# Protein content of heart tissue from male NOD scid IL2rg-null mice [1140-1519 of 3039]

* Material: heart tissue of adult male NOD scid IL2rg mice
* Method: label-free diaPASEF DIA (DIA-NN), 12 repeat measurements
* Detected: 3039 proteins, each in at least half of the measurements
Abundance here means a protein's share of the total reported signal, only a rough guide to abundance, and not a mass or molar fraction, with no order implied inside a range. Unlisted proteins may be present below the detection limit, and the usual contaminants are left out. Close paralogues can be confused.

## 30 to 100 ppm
symbol	protein
Aamdc	Mth938 domain-containing protein
Abat	4-aminobutyrate aminotransferase, mitochondrial
Abcb10	ATP-binding cassette sub-family B member 10, mitochondrial
Abcd3	ATP-binding cassette sub-family D member 3
Acacb	Acetyl-CoA carboxylase 2
Acot1	Acyl-coenzyme A thioesterase 1
Acot7	Cytosolic acyl coenzyme A thioester hydrolase
Acot9	Acyl-coenzyme A thioesterase 9, mitochondrial
Actn1	Alpha-actinin-1
Actn4	Alpha-actinin-4
Acy1	Aminoacylase-1
Acy3	N-acyl-aromatic-L-amino acid amidohydrolase (carboxylate-forming)
Add1	Alpha-adducin
Adrm1	Proteasomal ubiquitin receptor ADRM1
Afm	Afamin
Ahsa1	Activator of 90 kDa heat shock protein ATPase homolog 1
Aimp1	Aminoacyl tRNA synthase complex-interacting multifunctional protein 1
Akap1	A-kinase anchor protein 1, mitochondrial
Akr1b7	Aldo-keto reductase family 1 member B7
Aldh7a1	Alpha-aminoadipic semialdehyde dehydrogenase
Aldh9a1	4-trimethylaminobutyraldehyde dehydrogenase
Amacr	Alpha-methylacyl-CoA racemase
Ank2	Ankyrin-2
Anp32b	Acidic leucine-rich nuclear phosphoprotein 32 family member B
Anxa11	Annexin A11
Anxa4	Annexin A4
Aoc3	Amine oxidase [copper-containing] 3
Ap1b1	AP-1 complex subunit beta-1
Ap2a2	AP-2 complex subunit alpha-2
Ap2b1	AP-2 complex subunit beta
Ap2m1	AP-2 complex subunit mu
Ap2s1	AP-2 complex subunit sigma
Apcs	Serum amyloid P-component
Apeh	Acylamino-acid-releasing enzyme
Apoc1	Apolipoprotein C-I
Arcn1	Coatomer subunit delta
Armc1	Armadillo repeat-containing protein 1
Arpc1a	Actin-related protein 2/3 complex subunit 1A
As3mt	Arsenite methyltransferase
Atp1b3	Sodium/potassium-transporting ATPase subunit beta-3
Atp2b1	Plasma membrane calcium-transporting ATPase 1
Atp6v1b2	V-type proton ATPase subunit B, brain isoform
Atp6v1e1	V-type proton ATPase subunit E 1
Atpaf1	ATP synthase mitochondrial F1 complex assembly factor 1
Atpaf2	ATP synthase mitochondrial F1 complex assembly factor 2
Atxn10	Ataxin-10
Azgp1	Zinc-alpha-2-glycoprotein
Banf1	Barrier-to-autointegration factor
Bcs1l	Mitochondrial chaperone BCS1
Bpnt1	3'(2'),5'-bisphosphate nucleotidase 1
Ca14	Carbonic anhydrase 14
Ca3	Carbonic anhydrase 3
Ca4	Carbonic anhydrase 4
Camk1	Calcium/calmodulin-dependent protein kinase type 1
Capn1	Calpain-1 catalytic subunit
Cast	Calpastatin
Cav2	Caveolin-2
Cavin3	Caveolae-associated protein 3
Cbr2	Carbonyl reductase [NADPH] 2
Ccdc90b	Coiled-coil domain-containing protein 90B, mitochondrial
Cd200	OX-2 membrane glycoprotein
Cd300lg	CMRF35-like molecule 9
Cd59a	CD59A glycoprotein
Cd93	Complement component C1q receptor
Cdv3	Protein CDV3
Chpt1	Cholinephosphotransferase 1
Clip1	CAP-Gly domain-containing linker protein 1
Clpb	Mitochondrial disaggregase
Clpx	ATP-dependent clpX-like chaperone, mitochondrial
Clta	Clathrin light chain A
Cmya5	Cardiomyopathy-associated protein 5
Col4a2	Collagen alpha-2(IV) chain
Col6a1	Collagen alpha-1(VI) chain
Copa	Coatomer subunit alpha
Copb2	Coatomer subunit beta'
Cox17	Cytochrome c oxidase copper chaperone
Cpne3	Copine-3
Cpox	Oxygen-dependent coproporphyrinogen-III oxidase, mitochondrial
Cpped1	Serine/threonine-protein phosphatase CPPED1
Cpq	Carboxypeptidase Q
Cpt1a	Carnitine O-palmitoyltransferase 1, liver isoform
Crkl	Crk-like protein
Cstb	Cystatin-B
Ctsz	Cathepsin Z
Cygb	Cytoglobin
Czib	CXXC motif containing zinc binding protein
Dad1	Dolichyl-diphosphooligosaccharide--protein glycosyltransferase subunit DAD1
Dap3	Small ribosomal subunit protein mS29
Dcn	Decorin
Dcps	m7GpppX diphosphatase
Dctn1	Dynactin subunit 1
Dctn4	Dynactin subunit 4
Dcun1d2	DCN1-like protein 2
Ddb1	DNA damage-binding protein 1
Ddx1	ATP-dependent RNA helicase DDX1
Ddx39b	Spliceosome RNA helicase Ddx39b
Ddx3x	ATP-dependent RNA helicase DDX3X
Denr	Density-regulated protein
Des	Desmin
Dhdh	Trans-1,2-dihydrobenzene-1,2-diol dehydrogenase
Dhrs1	Dehydrogenase/reductase SDR family member 1
Dhrs7b	Dehydrogenase/reductase SDR family member 7B
Dhrs7c	Dehydrogenase/reductase SDR family member 7C
Dnajb2	DnaJ homolog subfamily B member 2
Dnajb4	DnaJ homolog subfamily B member 4
Dnajc11	DnaJ homolog subfamily C member 11
Dnajc19	Mitochondrial import inner membrane translocase subunit TIM14
Dsp	Desmoplakin
Dut	Deoxyuridine 5'-triphosphate nucleotidohydrolase
Eif1ax	Eukaryotic translation initiation factor 1A, X-chromosomal
Eif3a	Eukaryotic translation initiation factor 3 subunit A
Eif3b	Eukaryotic translation initiation factor 3 subunit B
Eif3e	Eukaryotic translation initiation factor 3 subunit E
Eif3j1	Eukaryotic translation initiation factor 3 subunit J-A
Eif4ebp1	Eukaryotic translation initiation factor 4E-binding protein 1
Eif4g1	Eukaryotic translation initiation factor 4 gamma 1
Eif5	Eukaryotic translation initiation factor 5
Eml1	Echinoderm microtubule-associated protein-like 1
Erlin2	Erlin-2
Etf1	Eukaryotic peptide chain release factor subunit 1
Etfrf1	Electron transfer flavoprotein regulatory factor 1
Faf1	FAS-associated factor 1
Fam136a	Protein FAM136A
Farsa	Phenylalanine--tRNA ligase alpha subunit
Farsb	Phenylalanine--tRNA ligase beta subunit
Fbp2	Fructose-1,6-bisphosphatase isozyme 2
Fbxo40	F-box only protein 40
Fermt3	Fermitin family homolog 3
Fitm1	Fat storage-inducing transmembrane protein 1
Fubp1	Far upstream element-binding protein 1
Fxn	Frataxin, mitochondrial
Fxr1	RNA-binding protein FXR1
Gadd45gip1	Large ribosomal subunit protein mL64
Galm	Galactose mutarotase
Gars1	Glycine--tRNA ligase
Gda	Guanine deaminase
Gimap4	GTPase IMAP family member 4
Gk	Glycerol kinase
Glg1	Golgi apparatus protein 1
Gna11	Guanine nucleotide-binding protein subunit alpha-11
Gng12	Guanine nucleotide-binding protein G(I)/G(S)/G(O) subunit gamma-12
Gng5	Guanine nucleotide-binding protein G(I)/G(S)/G(O) subunit gamma-5
Gnpat	Dihydroxyacetone phosphate acyltransferase
Gorasp2	Golgi reassembly-stacking protein 2
Gpc1	Glypican-1
Gpcpd1	Glycerophosphocholine phosphodiesterase GPCPD1
Gps1	COP9 signalosome complex subunit 1
Grn	Progranulin
Gsk3b	Glycogen synthase kinase-3 beta
Gstm7	Glutathione S-transferase Mu 7
Hars1	Histidine--tRNA ligase, cytoplasmic
Hdhd2	Haloacid dehalogenase-like hydrolase domain-containing protein 2
Hdhd5	Haloacid dehalogenase-like hydrolase domain-containing 5
Hebp1	Heme-binding protein 1
Hint3	Adenosine 5'-monophosphoramidase HINT3
Hmgb3	High mobility group protein B3
Hopx	Homeodomain-only protein
Hsd17b12	Very-long-chain 3-oxoacyl-CoA reductase
Hspa1a	Heat shock 70 kDa protein 1A
Hyi	Putative hydroxypyruvate isomerase
Hyou1	Hypoxia up-regulated protein 1
Ier3ip1	Immediate early response 3-interacting protein 1
Inhca	Inhibitor of carbonic anhydrase
Inpp5a	Inositol polyphosphate-5-phosphatase A
Itih3	Inter-alpha-trypsin inhibitor heavy chain H3
Jpt1	Jupiter microtubule associated homolog 1
Kpna3	Importin subunit alpha-4
Ktn1	Kinectin
Lama4	Laminin subunit alpha-4
Lamb2	Laminin subunit beta-2
Lars2	Probable leucine--tRNA ligase, mitochondrial
Limch1	LIM and calponin homology domains-containing protein 1
Lman1	Protein ERGIC-53
Lman2	Vesicular integral-membrane protein VIP36
Lmod2	Leiomodin-2
Lypla2	Acyl-protein thioesterase 2
Lyrm9	LYR motif-containing protein 9
Map2k4	Dual specificity mitogen-activated protein kinase kinase 4
Map3k20	Mitogen-activated protein kinase kinase kinase 20
Mapk1	Mitogen-activated protein kinase 1
Marcks	Myristoylated alanine-rich C-kinase substrate
Mars2	Methionine--tRNA ligase, mitochondrial
Mat2a	S-adenosylmethionine synthase isoform type-2
Mcee	Methylmalonyl-CoA epimerase, mitochondrial
Mcur1	Mitochondrial calcium uniporter regulator 1
Me1	NADP-dependent malic enzyme
Memo1	Protein MEMO1
Mlip	Muscular LMNA-interacting protein
Mmaa	Methylmalonic aciduria type A homolog, mitochondrial
Mmab	Corrinoid adenosyltransferase MMAB
Mrpl2	Large ribosomal subunit protein uL2m
Mrpl50	Large ribosomal subunit protein mL50
Mrpl53	Large ribosomal subunit protein mL53
Mrpl58	Large ribosomal subunit protein mL62
Mrpl9	Large ribosomal subunit protein bL9m
Mrps21	Small ribosomal subunit protein bS21m
Mrps23	Small ribosomal subunit protein mS23
Mrps26	Small ribosomal subunit protein mS26
Mrps27	Small ribosomal subunit protein mS27
Mrps28	Small ribosomal subunit protein bS1m
Mrps34	Small ribosomal subunit protein mS34
Mrps5	Small ribosomal subunit protein uS5m
Mrps9	Small ribosomal subunit protein uS9m
Mtarc2	Mitochondrial amidoxime reducing component 2
Mtres1	Mitochondrial transcription rescue factor 1
Mup1	Major urinary protein 1
Myh4	Myosin-4
Myh7	Myosin-7
Myh9	Myosin-9
Nae1	NEDD8-activating enzyme E1 regulatory subunit
Nagk	N-acetyl-D-glucosamine kinase
Napa	Alpha-soluble NSF attachment protein
Naprt	Nicotinate phosphoribosyltransferase
Nars1	Asparagine--tRNA ligase, cytoplasmic
Ncam1	Neural cell adhesion molecule 1
Nedd4	E3 ubiquitin-protein ligase NEDD4
Nit1	Deaminated glutathione amidase
Nlrx1	NLR family member X1
Nme3	Nucleoside diphosphate kinase 3
Npepl1	Probable aminopeptidase NPEPL1
Npm1	Nucleophosmin
Nrap	Nebulin-related-anchoring protein
Nsf	Vesicle-fusing ATPase
Nt5c2	Cytosolic purine 5'-nucleotidase
Nucb1	Nucleobindin-1
Nudc	Nuclear migration protein nudC
Nudt2	Bis(5'-nucleosyl)-tetraphosphatase [asymmetrical]
Nudt3	Diphosphoinositol polyphosphate phosphohydrolase 1
Nudt7	Peroxisomal coenzyme A diphosphatase NUDT7
Osbp	Oxysterol-binding protein 1
Oxsm	3-oxoacyl-[acyl-carrier-protein] synthase, mitochondrial
Oxsr1	Serine/threonine-protein kinase OSR1
P4ha1	Prolyl 4-hydroxylase subunit alpha-1
Palld	Palladin
Pam	Peptidyl-glycine alpha-amidating monooxygenase
Parvb	Beta-parvin
Pcbd2	Pterin-4-alpha-carbinolamine dehydratase 2
Pdap1	28 kDa heat- and acid-stable phosphoprotein
Pdia4	Protein disulfide-isomerase A4
Pdlim3	PDZ and LIM domain protein 3
Pdpr	Pyruvate dehydrogenase phosphatase regulatory subunit, mitochondrial
Pdxk	Pyridoxal kinase
Pecam1	Platelet endothelial cell adhesion molecule
Pf4	Platelet factor 4
Pfdn1	Prefoldin subunit 1
Pfdn2	Prefoldin subunit 2
Pfdn6	Prefoldin subunit 6
Phyh	Phytanoyl-CoA dioxygenase, peroxisomal
Pitpna	Phosphatidylinositol transfer protein alpha isoform
Plaa	Phospholipase A-2-activating protein
Pmm2	Phosphomannomutase 2
Pnp	Purine nucleoside phosphorylase
Pnpt1	Polyribonucleotide nucleotidyltransferase 1, mitochondrial
Popdc2	Popeye domain-containing protein 2
Por	NADPH--cytochrome P450 reductase
Ppid	Peptidyl-prolyl cis-trans isomerase D
Ppm1a	Protein phosphatase 1A
Ppp1ca	Serine/threonine-protein phosphatase PP1-alpha catalytic subunit
Ppp1r12b	Protein phosphatase 1 regulatory subunit 12B
Ppp1r3a	Protein phosphatase 1 regulatory subunit 3A
Ppp2r5a	Serine/threonine-protein phosphatase 2A 56 kDa regulatory subunit alpha isoform
Ppp2r5e	Serine/threonine-protein phosphatase 2A 56 kDa regulatory subunit epsilon isoform
Ppp5c	Serine/threonine-protein phosphatase 5
Ppp6c	Serine/threonine-protein phosphatase 6 catalytic subunit
Prelp	Prolargin
Prmt1	Protein arginine N-methyltransferase 1
Prorsd1	Prolyl-tRNA synthetase associated domain-containing protein 1
Psmb7	Proteasome subunit beta type-7
Psmc4	26S proteasome regulatory subunit 6B
Psmd14	26S proteasome non-ATPase regulatory subunit 14
Psmd6	26S proteasome non-ATPase regulatory subunit 6
Psmd8	26S proteasome non-ATPase regulatory subunit 8
Psme2	Proteasome activator complex subunit 2
Ptcd3	Small ribosomal subunit protein mS39
Ptpa	Serine/threonine-protein phosphatase 2A activator
Qki	KH domain-containing RNA-binding protein QKI
Rab12	Ras-related protein Rab-12
Rab3a	Ras-related protein Rab-3A
Rab5b	Ras-related protein Rab-5B
Rab5c	Ras-related protein Rab-5C
Rad23a	UV excision repair protein RAD23 homolog A
Rad23b	UV excision repair protein RAD23 homolog B
Rala	Ras-related protein Ral-A
Rap1b	Ras-related protein Rap-1b
Rars1	Arginine--tRNA ligase, cytoplasmic
Rbbp7	Histone-binding protein RBBP7
Rbm38	RNA-binding protein 38
Rbp1	Retinol-binding protein 1
Rcn1	Reticulocalbin-1
Rhot1	Mitochondrial Rho GTPase 1
Rhot2	Mitochondrial Rho GTPase 2
Rnls	Renalase
Rpl10a	Large ribosomal subunit protein uL1
Rpl18a	Large ribosomal subunit protein eL20
Rpl21	Large ribosomal subunit protein eL21
Rpl28	Large ribosomal subunit protein eL28
Rpl32	Large ribosomal subunit protein eL32
Rpl35a	Large ribosomal subunit protein eL33
Rpl3l	Large ribosomal subunit protein uL3-like
Rpn1	Dolichyl-diphosphooligosaccharide--protein glycosyltransferase subunit 1
Rpn2	Dolichyl-diphosphooligosaccharide--protein glycosyltransferase subunit 2
Rps15	Small ribosomal subunit protein uS19
Rps23	Small ribosomal subunit protein uS12
Rps24	Small ribosomal subunit protein eS24
Rps26	Small ribosomal subunit protein eS26
Rps27l	Small ribosomal subunit protein eS27-like
Rrad	GTP-binding protein RAD
Rrbp1	Ribosome-binding protein 1
Rtcb	RNA-splicing ligase RtcB homolog
Sacm1l	Phosphatidylinositol-3-phosphatase SAC1
Sco1	Protein SCO1 homolog, mitochondrial
Scrn2	Secernin-2
Scrn3	Secernin-3
Sec13	Protein SEC13 homolog
Sec22b	Vesicle-trafficking protein SEC22b
Sec61b	Protein transport protein Sec61 subunit beta
Serpina1d	Alpha-1-antitrypsin 1-4
Serpina6	Corticosteroid-binding globulin
Serping1	Plasma protease C1 inhibitor
Sgta	Small glutamine-rich tetratricopeptide repeat-containing protein alpha
Shmt2	Serine hydroxymethyltransferase, mitochondrial
Sirt3	NAD-dependent protein deacetylase sirtuin-3
Slc12a7	Solute carrier family 12 member 7
Slc25a22	Mitochondrial glutamate carrier 1
Slc25a29	Mitochondrial basic amino acids transporter
Slc44a2	Choline transporter-like protein 2
Snap23	Synaptosomal-associated protein 23
Snca	Alpha-synuclein
Snx2	Sorting nexin-2
Sord	Sorbitol dehydrogenase
Ssr1	Translocon-associated protein subunit alpha
Stat5b	Signal transducer and activator of transcription 5B
Stx7	Syntaxin-7
Sub1	Activated RNA polymerase II transcriptional coactivator p15
Suox	Sulfite oxidase, mitochondrial
Surf4	Surfeit locus protein 4
Synpo2l	Synaptopodin 2-like protein
Tecr	Very-long-chain enoyl-CoA reductase
Tfrc	Transferrin receptor protein 1
Them4	Acyl-coenzyme A thioesterase THEM4
Tigar	Fructose-2,6-bisphosphatase TIGAR
Timm29	Mitochondrial import inner membrane translocase subunit Tim29
Tkt	Transketolase
Tm9sf2	Transmembrane 9 superfamily member 2
Tmx4	Thioredoxin-related transmembrane protein 4
Tom1	Target of Myb1 membrane trafficking protein
Tom1l2	TOM1-like protein 2
Tpp1	Tripeptidyl-peptidase 1
Tpp2	Tripeptidyl-peptidase 2
Trappc3	Trafficking protein particle complex subunit 3
Trim28	Transcription intermediary factor 1-beta
Trip10	Cdc42-interacting protein 4
Tsc22d1	TSC22 domain family protein 1
Tsg101	Tumor susceptibility gene 101 protein
Tspan9	Tetraspanin-9
Txndc12	Thioredoxin domain-containing protein 12
Txnrd1	Thioredoxin reductase 1, cytoplasmic
Uba5	Ubiquitin-like modifier-activating enzyme 5
Ube2k	Ubiquitin-conjugating enzyme E2 K
Ube2r2	Ubiquitin-conjugating enzyme E2 R2
Uchl1	Ubiquitin carboxyl-terminal hydrolase isozyme L1
Ufd1	Ubiquitin recognition factor in ER-associated degradation protein 1
Ufm1	Ubiquitin-fold modifier 1
Uqcc2	Ubiquinol-cytochrome c reductase complex assembly factor 2
Uqcc5	Ubiquinol-cytochrome c reductase complex assembly factor 5
Uso1	General vesicular transport factor p115
Usp14	Ubiquitin carboxyl-terminal hydrolase 14
Vars1	Valine--tRNA ligase
Vim	Vimentin
Vps13c	Intermembrane lipid transfer protein VPS13C
Vps26b	Vacuolar protein sorting-associated protein 26B
Vps4b	Vacuolar protein sorting-associated protein 4B
Vtn	Vitronectin
Wars1	Tryptophan--tRNA ligase, cytoplasmic
Wfs1	Wolframin
Xdh	Xanthine dehydrogenase/oxidase
Xirp1	Xin actin-binding repeat-containing protein 1
Xpnpep1	Xaa-Pro aminopeptidase 1
Yars2	Tyrosine--tRNA ligase, mitochondrial
Zyx	Zyxin